# Bos taurus PDK3, Protein-serine/threonine kinase [A6QLG3]

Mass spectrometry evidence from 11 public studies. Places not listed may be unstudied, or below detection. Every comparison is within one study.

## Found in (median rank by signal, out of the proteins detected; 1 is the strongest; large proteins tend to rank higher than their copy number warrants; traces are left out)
• embryo [no. 210 of 1700 (1 study)]
• 8-12 cell embryo [no. 240 of 1600 (1 study)]
• 4-6 cell embryo [no. 290 of 1600 (1 study)]
• oocytes [no. 290 of 840 (1 study)]
• blastocyst [no. 760 of 2000 (1 study)]
• arcuate nucleus [no. 1200 of 4300 (1 study)]
• sperm [no. 800 of 1700 (3 studies, 620 to 880)]
• rumen epithelium [no. 1300 of 3000 (1 study)]
• kidney [no. 1700 of 5200 (1 study)]
• anterior pituitary [no. 2000 of 3800 (1 study)]
• submandibular gland [no. 2000 of 3100 (1 study)]

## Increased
• high plane of nutrition vs moderate plane of nutrition — anterior pituitary gland of 21-week-old Angus heifer calves — 1.6-fold (n=12)